# WDR87 (WD repeat-containing protein 87) in Homo sapiens [Q6ZQQ6]

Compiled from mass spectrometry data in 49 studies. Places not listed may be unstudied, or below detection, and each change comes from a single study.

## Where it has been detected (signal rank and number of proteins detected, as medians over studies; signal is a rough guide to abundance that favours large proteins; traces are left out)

• trophectoderm-like cells — no. 500 of 8600 (1 study)
• skull — no. 450 of 5100 (1 study)
• nasal secretions — no. 240 of 1400 (1 study)
• vertebra — no. 740 of 5700 (1 study)
• thyroid — no. 450 of 1900 (1 study)
• carotid artery — no. 170 of 280 (1 study)
• lymph node — no. 520 of 2000 (1 study)
• LPS141 cells — no. 1100 of 6600 (1 study)
• lentoid bodies — no. 1400 of 8700 (1 study)
• interventricular septum — no. 1100 of 5400 (1 study)
• pancreatic cancer cells — no. 1400 of 6300 (1 study)
• midbrain organoids — no. 910 of 2500 (1 study)
• pelvis — no. 1400 of 5400 (1 study)
• dermis — no. 530 of 810 (1 study)
• colorectal tumor — no. 1900 of 10000 (1 study)
• pelvis bone marrow — no. 1600 of 5500 (1 study)
• foreskin fibroblasts — no. 1600 of 4800 (1 study)
• liver spheroids — no. 2000 of 5900 (1 study)
• CCRF-CEM cells — no. 1600 of 3600 (1 study)
• PNT1A cells — no. 2000 of 5300 (1 study)
• skull bone marrow — no. 1800 of 4300 (1 study)
• SK-MEL-2 cells — no. 2300 of 6600 (1 study)
• SEM cells — no. 2500 of 8100 (1 study)
• heart left ventricle — no. 2100 of 5500 (3 studies, 150 to 4000)
• vertebra bone marrow — no. 2100 of 5400 (1 study)
• AMO-1 cells — no. 1600 of 2600 (1 study)
• prostate cancer cells — no. 3200 of 8400 (2 studies, 1300 to 5000)
• hepatocyte spheroids — no. 2300 of 3700 (1 study)
• T47D cells — no. 3400 of 6900 (1 study)
• SK-N-BE(2)-C cells — no. 3100 of 4700 (1 study)
• PC-3 cells — no. 3700 of 6400 (2 studies, 2400 to 5100)
• glioblastoma cells — no. 4400 of 8700 (2 studies, 3500 to 5200)
• SW620 cells — no. 4000 of 7200 (1 study)
• A673 cells — no. 3800 of 6300 (1 study)
• SKOV3-IP1 cells — no. 3900 of 6300 (1 study)
• sperm — no. 4000 of 6800 (2 studies, 3300 to 4800)
• ovarian tumor — no. 4300 of 7300 (1 study)
• LNCaP AI cells — no. 4200 of 6700 (1 study)
• gastric cancer cell lines — no. 4400 of 7500 (1 study)
• Mast97 cells — no. 5000 of 8700 (1 study)
• HEK293 cells — no. 4700 of 7200 (3 studies, 3900 to 4900)
• KCNR cells — no. 5200 of 8700 (1 study)
• JJN-3 cells — no. 5300 of 8400 (1 study)
• MAST109 cells — no. 5600 of 8700 (1 study)
• NCI-H929 cells — no. 5700 of 8500 (1 study)

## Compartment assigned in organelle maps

• nucleus — NCI-H1568 cells
• endoplasmic reticulum — MRC-5 cells

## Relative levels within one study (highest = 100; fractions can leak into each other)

• skull 100, vertebra 56, pelvis 19

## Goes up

• human induced pluripotent stem cells 201B7 vs human dermal fibroblasts HDF1388 in culture | iPSC 201B7 vs parental dermal fibroblasts | 1.6-fold (n=3)
• lysosomes isolated by Lyso-IP from human K562 CRISPRi cells (total lysosomal extract) | ATP6V1E1 knockdown vs non-targeting control | 1.4-fold (n=3)

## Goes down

• cultured human cells | FBL knockdown vs scrambled control, 96 h | 1.4-fold (n=3)
• human HEK293 cells | cycloheximide (100 µg/ml, 24 h) vs DMSO | 1.5-fold (n=3)
• human HEK293 cells | CC-885 (1 µM, 24 h) vs DMSO | 1.3-fold (n=3)
• human MM.1S multiple myeloma cells | E14 (1 µM, 18 h) vs DMSO | 1.7-fold (n=4)
• human NCI-H1944 lung adenocarcinoma cells | IFN-γ (24 h) vs no IFN-γ, both with PTP4A1 siRNA | 1.3-fold (n=3)
• human SW620 colorectal adenocarcinoma cells | Pladienolide B (1.5 nM, 48 h) vs untreated | 1.4-fold (n=3)

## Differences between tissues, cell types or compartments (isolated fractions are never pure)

• Homo sapiens iPSC-derived cortical neurons | neurites vs somata, wild-type ZNF804A | 2.7-fold lower (n=5)
• Homo sapiens | skull vs pelvis | 3.7-fold higher (n=15)
• Homo sapiens | skull vs vertebra | 1.8-fold higher (n=15)

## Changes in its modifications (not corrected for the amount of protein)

• S1262 phosphorylation (Q6ZQQ6): human RPE-1 retinal pigment epithelial cells | DYRK1A(WT)-SFB overexpression vs parental | 1.9-fold higher (n=4)
• S1262 phosphorylation (Q6ZQQ6): human RPE-1 retinal pigment epithelial cells | kinase-dead DYRK1A(K188R)-SFB vs wild-type DYRK1A-SFB overexpression | 2.1-fold lower (n=4)